Lsm14a, Protein LSM14 homolog A, Mus musculus

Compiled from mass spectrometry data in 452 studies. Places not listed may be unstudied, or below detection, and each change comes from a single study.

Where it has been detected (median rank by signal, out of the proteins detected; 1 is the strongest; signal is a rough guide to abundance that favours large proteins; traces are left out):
bone marrow inflammatory monocytes — no. 680 of 6700 (1 study)
CGR8 cells — no. 860 of 6000 (1 study)
mast cells — no. 920 of 6600 (1 study)
lymph node T cells — no. 1100 of 7000 (1 study)
MII oocytes — no. 1000 of 5200 (3 studies, 870 to 1700)
activated CD4+ T cells — no. 1000 of 4600 (2 studies, 800 to 1200)
induced regulatory T cells — no. 920 of 3800 (1 study)
late 1-cell embryo — no. 1100 of 5200 (2 studies, 860 to 1300)
fetal liver HSPCs — no. 970 of 3800 (1 study)
CD4+ T cells — no. 1300 of 7100 (7 studies, 760 to 2300)
1-cell embryo — no. 800 of 2500 (1 study)
quadriceps muscle — no. 920 of 3100 (1 study)
T cells — no. 1300 of 6100 (3 studies, 1200 to 1500)
leukemia stem cells — no. 1300 of 6100 (2 studies, 640 to 2000)
femur — no. 1400 of 6200 (1 study)
small cell lung cancer cells — no. 1400 of 5700 (1 study)
Th2 cells — no. 1600 of 7200 (2 studies, 860 to 2300)
pancreatic cancer cells — no. 1600 of 7100 (1 study)
forearm bone — no. 1500 of 6400 (1 study)
spinal cord neural stem cells — no. 1400 of 5400 (1 study)
LSK hematopoietic stem and progenitor cells — no. 760 of 1500 (1 study)
pelvis — no. 1500 of 6100 (1 study)
blood progenitor cells — no. 1800 of 8300 (1 study)
embryo — no. 1500 of 5400 (2 studies, 1100 to 1800)
natural killer cells — no. 1400 of 4600 (2 studies, 1200 to 1500)
E0771 cells — no. 1600 of 6000 (1 study)
posterior presomitic mesoderm — no. 1800 of 7400 (1 study)
spleen — no. 1800 of 7500 (9 studies, middle half 1800 to 2100)
reticulocytes — no. 930 of 1900 (1 study)
embryo head — no. 1800 of 7400 (1 study)
activated splenocytes — no. 1500 of 5000 (1 study)
midbrain — no. 1500 of 5100 (1 study)
cancer-associated fibroblasts — no. 1600 of 5500 (1 study)
cardiac outflow tract — no. 1700 of 6200 (1 study)
bone marrow pro/pre-B cells — no. 1400 of 4200 (1 study)
marginal zone B cells — no. 1500 of 4900 (1 study)
peritoneal exudate cells — no. 1500 of 4700 (1 study)
splenic marginal zone B cells — no. 1500 of 4900 (1 study)
hepatoma cells — no. 2000 of 8600 (1 study)
spinal cord stem cell cultures — no. 1500 of 4900 (1 study)
CD8+ T cells — no. 1800 of 6500 (14 studies, middle half 1600 to 2100)
MEF cells — no. 1600 of 5100 (1 study)
naive CD4+ T cells — no. 1400 of 3800 (3 studies, 640 to 1700)
embryonic cerebral cortex — no. 1800 of 6200 (2 studies, 1200 to 2400)
skin fibroblasts — no. 1700 of 5400 (1 study)
hematopoietic progenitor cells — no. 1900 of 6600 (1 study)
pancreatic epithelial cells — no. 1700 of 5400 (1 study)
B16 cells — no. 1700 of 5600 (1 study)
2-cell embryo — no. 1100 of 2200 (1 study)
BMA3.1A7 cells — no. 1700 of 5500 (1 study)
spermatocytes — no. 2000 of 7000 (1 study)
lineage-negative bone marrow cells — no. 1500 of 4000 (1 study)
full-grown oocytes — no. 1100 of 2200 (1 study)
glomerular endothelial cells — no. 1500 of 4000 (1 study)
spleen B cells — no. 1900 of 5900 (2 studies, 1600 to 2200)
Ba/F3 cells — no. 1700 of 4900 (3 studies, 1300 to 2000)
paw skin — no. 2000 of 6900 (2 studies, 1900 to 2100)
peritoneal macrophages — no. 2000 of 6800 (1 study)
naive CD8+ T cells — no. 1700 of 4700 (2 studies, 1400 to 1900)
lung tumor — no. 1700 of 5000 (2 studies, 1600 to 1900)
muscle stem cells — no. 1900 of 5900 (2 studies, 1700 to 2100)
lung fibroblasts — no. 2100 of 7100 (1 study)
J774A.1 cells — no. 1900 of 5900 (1 study)
liver sinusoidal endothelial cells — no. 2000 of 6500 (1 study)
anterior presomitic mesoderm — no. 2200 of 7500 (1 study)
MutuDC cells — no. 2100 of 6400 (1 study)
activated B cells — no. 2300 of 7800 (2 studies, 2000 to 2600)
neural retina — no. 2000 of 6200 (2 studies, 1700 to 2400)
late 2-cell embryo — no. 1900 of 5200 (2 studies, 1700 to 2000)
forebrain excitatory neurons — no. 1800 of 4700 (1 study)
cultured microglia — no. 2200 of 7000 (1 study)
thymus — no. 2300 of 7800 (3 studies, 1600 to 2700)
kidney medullary cells — no. 1700 of 4200 (1 study)
cytotoxic T cells — no. 2200 of 6600 (5 studies, 1900 to 2700)
B cells — no. 2100 of 6000 (3 studies, 1500 to 4800)
fibroblasts — no. 2100 of 6400 (2 studies, 2100 to 2200)
tenocytes — no. 2100 of 6200 (1 study)
forebrain — no. 2400 of 7600 (1 study)
B16-F10 cells — no. 2300 of 7400 (1 study)
soleus muscle — no. 1800 of 4600 (2 studies, 1700 to 2000)
bone marrow monocytes — no. 1700 of 4100 (1 study)
pluripotent stem cells — no. 2300 of 7000 (1 study)
somites — no. 2400 of 7500 (1 study)
4-cell embryo — no. 1600 of 3600 (2 studies, 1200 to 2100)
retinal progenitor cells — no. 1900 of 4700 (1 study)
pre-B cells — no. 1500 of 3000 (2 studies, 1200 to 1900)
retina — no. 1900 of 4600 (8 studies, middle half 1400 to 2000)
C2C12 myoblasts — no. 1100 of 1700 (1 study)
Paneth cells (Mus musculus with Salmonella enterica) — no. 1900 of 4600 (1 study)
embryonic stem cells — no. 2000 of 5000 (24 studies, middle half 1500 to 2300)
head — no. 2100 of 5800 (1 study)
Paneth cells — no. 1900 of 4600 (1 study)
mammary tumor cells — no. 1500 of 2800 (2 studies, 1300 to 1700)
glomeruli — no. 2800 of 9700 (1 study)
glomerulus — no. 2200 of 6100 (3 studies, 2100 to 4000)
BV-2 cells — no. 2200 of 6200 (3 studies, 1600 to 3400)
calvaria — no. 1900 of 4600 (1 study)
skeletal muscle — no. 2000 of 5200 (4 studies, 2000 to 2400)
NIH-3T3 cells — no. 2000 of 4900 (7 studies, 1300 to 2700)
epididymal white adipose tissue — no. 2200 of 6200 (3 studies, 1800 to 4900)
blood basophils — no. 1700 of 3700 (1 study)
cortical GFP-negative cells — no. 1800 of 3900 (2 studies, 1700 to 1900)
MH22a cells — no. 2300 of 6300 (1 study)
ovary — no. 2400 of 6900 (2 studies, 1200 to 3600)
AML cells — no. 2200 of 5600 (1 study)
gastruloids — no. 2100 of 5000 (1 study)
RAW264.7 cells — no. 2100 of 5100 (4 studies, 1100 to 2700)
Neuro-2a cells — no. 2100 of 5200 (2 studies, 2000 to 2300)
embryonic fibroblasts — no. 2400 of 6400 (21 studies, middle half 1900 to 2800)
distal colon — no. 2300 of 6000 (1 study)
colon — no. 2700 of 8200 (4 studies, 2000 to 4500)
kidney — no. 2500 of 6800 (9 studies, middle half 2200 to 2500)
muscle satellite cells — no. 1600 of 2700 (1 study)
LM3 cells — no. 2300 of 5800 (1 study)
neuroblastoma tumor — no. 2700 of 8200 (2 studies, 1700 to 3800)
oocytes — no. 1800 of 3600 (4 studies, 1000 to 3100)
neural progenitor cells — no. 1500 of 2400 (3 studies, 620 to 2600)
proximal colon — no. 2300 of 5900 (1 study)
neural stem cells — no. 1900 of 4000 (3 studies, 1100 to 2100)
ileum — no. 2400 of 6100 (1 study)
adipose tissue — no. 2500 of 6500 (1 study)
neocortex — no. 2200 of 5100 (1 study)
cerebral cortex — no. 2500 of 6800 (7 studies, 1700 to 3800)
immortalized bone marrow-derived macrophages — no. 2200 of 5100 (3 studies, 1500 to 2300)
visceral adipose tissue — no. 2900 of 8700 (1 study)
activated T cells — no. 1500 of 2300 (1 study)
AML12 cells — no. 2000 of 4100 (3 studies, 2000 to 2400)
subcutaneous adipose tissue — no. 2900 of 8700 (1 study)
Hoxb8 progenitor cells — no. 2200 of 4800 (1 study)
spermatogonia — no. 2400 of 5900 (2 studies, 2200 to 2700)
C2C12 myotubes — no. 2200 of 4700 (2 studies, 1700 to 2700)
intestine — no. 2800 of 7600 (3 studies, 1400 to 3100)
γδT17 cells — no. 2500 of 6100 (1 study)
primary neurons — no. 3100 of 9200 (1 study)
cortico-hippocampal neurons — no. 2000 of 3800 (1 study)
Hoxb8-FL cells — no. 1700 of 2600 (1 study)
bEnd.3 cells — no. 2400 of 5300 (2 studies, 2000 to 2800)
lung neutrophils — no. 2100 of 4200 (1 study)
primary myoblasts — no. 2400 of 5000 (2 studies, 2200 to 2500)
testis — no. 2900 of 7800 (4 studies, 2000 to 4600)
blastocyst — no. 2200 of 4400 (3 studies, 1700 to 3100)
colon epithelium (Mus musculus with Citrobacter rodentium) — no. 2700 of 6300 (1 study)
CLU177 cells — no. 2200 of 4100 (1 study)
lens — no. 1900 of 3200 (1 study)
bone marrow neutrophils — no. 2200 of 4000 (3 studies, 1700 to 2800)
gastrocnemius muscle — no. 2100 of 3800 (2 studies, 1500 to 2700)
large intestine — no. 3000 of 7300 (1 study)
Hoxb8-derived neutrophils — no. 2200 of 3900 (1 study)
IMG microglial cells — no. 3100 of 7700 (2 studies, 2400 to 3800)
spinal cord macrophages — no. 3200 of 8400 (1 study)
brown adipose tissue — no. 2800 of 6000 (4 studies, 1400 to 3700)
brain — no. 2800 of 6000 (21 studies, middle half 2400 to 3600)
microglia — no. 2900 of 6300 (7 studies, 83 to 3700)
bone marrow-derived dendritic cells — no. 2100 of 3200 (1 study)
hypothalamus — no. 3000 of 6700 (4 studies, 2300 to 4000)
hippocampus — no. 2600 of 5100 (20 studies, middle half 2300 to 3800)
NCU10K cells — no. 2200 of 3600 (1 study)
preCFU-E bone marrow progenitors — no. 2400 of 4400 (1 study)
dentate gyrus granule cell layer — no. 2300 of 3700 (1 study)
bone marrow-derived macrophages — no. 2900 of 6300 (6 studies, 2000 to 3800)
corpus callosum — no. 2500 of 4500 (1 study)
preMegE bone marrow progenitors — no. 2400 of 4200 (1 study)
peritoneal mast cells — no. 2600 of 4700 (1 study)
pancreas — no. 3200 of 7400 (2 studies, 3000 to 3500)
Hepa 1-6 cells — no. 2900 of 6100 (2 studies, 1700 to 4200)
colon (Mus musculus with Citrobacter rodentium) — no. 2600 of 4700 (1 study)
heart — no. 2600 of 4800 (9 studies, middle half 2400 to 3300)
podocytes — no. 2800 of 5500 (2 studies, 2400 to 3300)
heart left ventricle — no. 2700 of 5000 (3 studies, 2000 to 3400)
Th17 cells — no. 3000 of 6000 (1 study)
diaphragm — no. 3000 of 6100 (1 study)
cerebellum — no. 3100 of 6600 (5 studies, 1900 to 4800)
pancreatic islets — no. 3300 of 7200 (4 studies, 2800 to 4900)
lung — no. 3100 of 6300 (15 studies, middle half 2400 to 3400)
liver — no. 3000 of 5800 (36 studies, middle half 2500 to 3500)
gonadal adipose tissue — no. 3100 of 6400 (1 study)
thalamus — no. 3700 of 8800 (1 study)
C2C12 cells — no. 3100 of 6100 (2 studies, 1200 to 4900)
brain endothelial cells — no. 2600 of 4300 (3 studies, 2000 to 3600)
granulosa cells — no. 2200 of 3200 (1 study)
bone marrow — no. 3000 of 5800 (2 studies, 1600 to 4400)
T-cell blasts — no. 2600 of 4100 (1 study)
mIMCD-3 cells — no. 2800 of 5100 (2 studies, 2500 to 3200)
LLC cells — no. 3000 of 5500 (1 study)
cortical neurons — no. 3200 of 6000 (5 studies, 1600 to 3600)
colon epithelial cells — no. 3400 of 6800 (3 studies, 2100 to 5300)
small intestine — no. 3200 of 6000 (2 studies, 2100 to 4200)
striatum — no. 3300 of 6500 (5 studies, 1300 to 4500)
nucleus pulposus — no. 2700 of 4300 (1 study)
hepatocytes — no. 3500 of 7100 (2 studies, 3100 to 3800)
Pfa1 cells — no. 2600 of 4100 (1 study)
liver endothelial cells — no. 2600 of 4100 (1 study)
ML-1 cells — no. 3500 of 7000 (1 study)
sublingual gland — no. 2600 of 3900 (1 study)
aorta — no. 2800 of 4600 (2 studies, 2800 to 2900)
reprogrammed hepatocytes — no. 2600 of 3800 (1 study)
iKras PDAC cells — no. 3000 of 5100 (1 study)
astrocytes — no. 3500 of 6800 (2 studies, 2700 to 4300)
cortical neurons (Mus musculus with West Nile virus) — no. 3000 of 4800 (1 study)
subcutaneous white adipose tissue — no. 3600 of 7100 (2 studies, 3500 to 3700)
left ventricle — no. 3000 of 4900 (1 study)
immortalized macrophages — no. 3000 of 4900 (1 study)
cortical astrocytes — no. 3500 of 6500 (1 study)
intestinal organoids — no. 3200 of 5300 (2 studies, 2600 to 3800)
blood myeloid cells — no. 3400 of 6000 (1 study)
stomach — no. 3900 of 7700 (3 studies, 2300 to 4000)
prefrontal cortex — no. 3300 of 5600 (4 studies, 2700 to 4400)
calvarial osteoblasts — no. 3200 of 4800 (1 study)
NSC-34 cells — no. 3600 of 6300 (1 study)
round spermatids — no. 3800 of 7000 (1 study)
liver-recruited macrophages — no. 3200 of 4600 (1 study)
MIN6 cells — no. 3500 of 5600 (2 studies, 1700 to 5300)
hippocampal neurons — no. 4000 of 7300 (2 studies, 4000 to 4100)
splenic red pulp macrophages — no. 3800 of 6400 (1 study)
left atrium — no. 3500 of 5300 (2 studies)
right ventricle — no. 3400 of 5100 (1 study)
dorsal root ganglion — no. 4300 of 7900 (3 studies, 3500 to 4400)
intestinal epithelial cells — no. 4200 of 7300 (1 study)
lung adenocarcinoma cells — no. 3700 of 5500 (1 study)
pancreatic cancer organoids — no. 3500 of 5100 (1 study)
gonadal white adipocytes — no. 4300 of 7600 (1 study)
sciatic nerve — no. 4200 of 6700 (4 studies, 2300 to 4300)
right atrium — no. 3800 of 5500 (1 study)
N9 microglia — no. 4100 of 6300 (1 study)
kidney glomerulus — no. 4900 of 8800 (1 study)
kidney tubules — no. 4300 of 6600 (1 study)
cortex — no. 4500 of 6700 (1 study)
thoracic aorta — no. 5300 of 7900 (1 study)

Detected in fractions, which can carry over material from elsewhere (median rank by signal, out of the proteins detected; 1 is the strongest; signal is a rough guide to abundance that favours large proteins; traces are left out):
leptotene/zygotene spermatocytes, chromatin — no. 470 of 1700 (1 study)
retina photoreceptor segments, photoreceptor segments — no. 700 of 3000 (1 study)
J774 macrophages, light membranes — no. 900 of 3100 (1 study)
kidney, nuclear extract — no. 1400 of 7200 (1 study)
lung, nuclear extract — no. 1600 of 7400 (1 study)
bone marrow, cytoplasm — no. 1700 of 7300 (1 study)
embryonic stem cells, nucleus — no. 1700 of 6700 (1 study)
bone marrow, membranes — no. 1900 of 8500 (1 study)
liver, nuclear extract — no. 1800 of 6500 (1 study)
brain microvessels, microvascular fragments — no. 2200 of 9100 (1 study)

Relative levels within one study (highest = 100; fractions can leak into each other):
glomerular endothelial cells 100, podocytes 37, mesangial cells 30
late 1-cell embryo 100, MII oocytes 87, late 2-cell embryo 42, 4-cell embryo 32, down to blastocyst 19
microglia 100, cultured microglia 73, BV-2 cells 30
small intestine 100, lung 88, liver 78, large intestine 72, down to spleen 35
paw skin 100, dorsal spinal cord 35, dorsal root ganglion 31, sciatic nerve 28
fractions of neural stem cells: cytosol 100, whole 62, nucleus 22

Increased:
rapamycin vs no rapamycin, both with anti-IgM + anti-CD40 + IL-4 [primary B cells from mouse lymph nodes, activated in culture]: 1.6-fold (n=3)
medium from Atg7 knockout adipocytes vs medium from wild type adipocytes, both on high-fat diet [medium conditioned for 24 h by gonadal white adipose tissue adipocytes from high-fat-diet-fed mice]: 2.1-fold (n=4)
high-fat diet-induced obesity vs chow-fed control [inguinal white adipose tissue of adult male C57BL/6J mice]: 1.8-fold (n=5)
wild-type Citrobacter rodentium infection vs uninfected [intestinal epithelial cells isolated from the colon of mice]: 1.3-fold (n=2)
postnatal day 15 vs day 10 [oocytes isolated from mouse ovaries]: 1.7-fold (n=6)
Ube2h conditional knockout vs wild type [sorted blood reticulocytes of mice]: 1.5-fold (n=3)
Ube2h conditional knockout (Vav1-Cre) vs wild type [sorted blood reticulocytes of mice]: 1.6-fold (n=3)
Maea conditional knockout (Vav1-Cre) vs wild type [sorted blood reticulocytes of mice]: 1.5-fold (n=2)

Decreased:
blastocyst vs full-grown oocyte [blastocysts from C57BL/6J female x PWK/PhJ male mice, cultured in vitro from 8-cell embryos vs full-grown oocytes of C57BL/6J female mice]: 2.6-fold (n=2)
CD3/CD28 activation for 48 h vs non-stimulated, empty vector [primary CD4+ T cells from mice transduced with an empty vector]: 1.7-fold (n=4)
NMDA-induced chemical LTD vs untreated [primary cortical neurons cultured from E16.5 C57BL/6 mouse embryos]: 1.5-fold (n=4)
CYLD-deficient vs wild-type, day 3 of reprogramming [mouse embryonic fibroblasts and early iPSC colonies during reprogramming with Yamanaka factors]: 1.9-fold (n=3)
CYLD-deficient vs wild-type, day 4 of reprogramming [mouse embryonic fibroblasts and early iPSC colonies during reprogramming with Yamanaka factors]: 1.9-fold (n=3)
4 weeks vs 1 week of age [kidney of C57BL/6J mice]: 1.6-fold (n=10)
late 2-cell embryo vs late 1-cell embryo [mouse oocytes and preimplantation embryos]: 2.3-fold (n=3)
postnatal day 1 vs embryonic day 15.5, wild type [whole lenses of postnatal day 1 C57BL/6J mice vs whole lenses of embryonic day 15.5 C57BL/6J mice]: 1.5-fold (n=3)
valinomycin vs vehicle [mouse NIH-3T3 fibroblasts]: 2.3-fold (n=3)
24 h 2D culture of primary hepatocytes vs whole liver [primary hepatocytes isolated from liver of adult male C57BL/6NTac mice and 2D-cultured vs liver of adult male C57BL/6NTac mice]: 1.6-fold (n=8)
old vs young [back skin of mice]: 2.1-fold (n=4)
zygotene vs leptotene spermatocytes [sorted male germ cells from mouse testis]: 1.8-fold (n=3)
early diplotene vs late pachytene spermatocytes [sorted male germ cells from mouse testis]: 1.6-fold (n=3)

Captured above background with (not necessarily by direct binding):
anti-RBM5 rabbit antibody pull-down vs no-antibody control, wild type [brain tissue of wild-type and R6/2 Huntington's disease model mice, co-immunoprecipitation]: 4.2-fold (n=4)
UV cross-linked vs non-cross-linked, R6/2 model [RNA-bound peptides from brain cells of 12-week-old wild-type and R6/2 Huntington's disease model mice]: 82-fold (n=5)
BirA*-Roquin-1 pull-down vs BirA* alone [streptavidin pull-downs of BirA*-fusion proximity labeling in mouse embryonic fibroblasts (MEFs)]: 120-fold (n=4)
FLAG-Eif4a2 isoform 1 pull-down vs empty FLAG vector [anti-FLAG pull-downs from Eif4a2-knockout mouse embryonic stem cells]: 3.8-fold (n=3)
UV-crosslinked vs non-crosslinked oligo-dT pull-down, normoxia [oligo-dT pull-downs of mRNA-bound proteins from mouse mIMCD-3 cells]: 4.2-fold (n=4)
UV-crosslinked vs non-crosslinked oligo-dT pull-down, hypoxia [oligo-dT pull-downs of mRNA-bound proteins from mouse mIMCD-3 cells]: 4-fold (n=3)
wild-type SFPQ pull-down vs empty vector [co-immunoprecipitations from mouse N2A cells expressing HA-tagged human SFPQ variants or empty vector]: 2.1-fold (n=4)
B2 SINE 5' fragment RNA pull-down vs biotin-only pull-down [sciatic nerve axoplasm of mice, pulled down with biotinylated RNA]: 3.1-fold (n=3)
B2 SINE 3' fragment RNA pull-down vs biotin-only pull-down [sciatic nerve axoplasm of mice, pulled down with biotinylated RNA]: 2.4-fold (n=3)

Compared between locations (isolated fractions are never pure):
BFP-positive vs reporter-negative cells [FACS-sorted cells from mouse embryonic stem cell-derived gastruloids]: 1.6-fold lower (n=3)
kidney vs brain [Mus musculus]: 1.3-fold lower (n=2)
liver vs brain [Mus musculus]: 1.3-fold lower (n=2)
mesangial cells vs endothelial cells [Mus musculus]: 2.7-fold lower (n=5)
nucleus vs whole cell input [mouse neural stem cells]: 2.7-fold lower (n=4)
nucleus vs cytosol [mouse neural stem cells]: 4.4-fold lower (n=4)
pDC vs cDC1 [Mus musculus]: 1.6-fold higher (n=4)
podocytes vs endothelial cells [Mus musculus]: 2.5-fold lower (n=5)
outer nuclear layer vs photoreceptor segments, in control mice [Mus musculus]: 2.4-fold lower (n=6)

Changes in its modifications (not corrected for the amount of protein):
S182+S183 phosphorylation (Q8K2F8): TrkC D240A;D242A knock-in vs wild type [cortex of 4-6 week-old mice]: 1.5-fold lower (n=4)
S183 phosphorylation (Q8K2F8): chronic insulin vs untreated, both insulin-stimulated [mouse 3T3-L1 adipocytes differentiated in culture]: 1.6-fold higher (n=4)
S192 phosphorylation (Q8K2F8): chronic insulin vs untreated, both insulin-stimulated [mouse 3T3-L1 adipocytes differentiated in culture]: 1.7-fold higher (n=4)
S192 phosphorylation (Q8K2F8): JAK2 V617F vs wild-type JAK2, both untreated [mouse Ba/F3 pro-B cells expressing JAK2]: 1.7-fold lower (n=4)
S216 phosphorylation (Q8K2F8): chronic insulin vs untreated, both insulin-stimulated [mouse 3T3-L1 adipocytes differentiated in culture]: 1.7-fold higher (n=4)
S216 phosphorylation (Q8K2F8): dexamethasone vs untreated, both unstimulated [mouse 3T3-L1 adipocytes differentiated in culture]: 1.6-fold higher (n=4)
S216 phosphorylation (Q8K2F8): JAK2 V617F vs wild-type JAK2, both untreated [mouse Ba/F3 pro-B cells expressing JAK2]: 1.5-fold lower (n=4)
T194 phosphorylation (Q8K2F8): Ybx1 shRNA knockdown vs non-targeting shRNA [mouse Ba/F3 pro-B cells expressing JAK2 V617F]: 1.9-fold lower (n=4)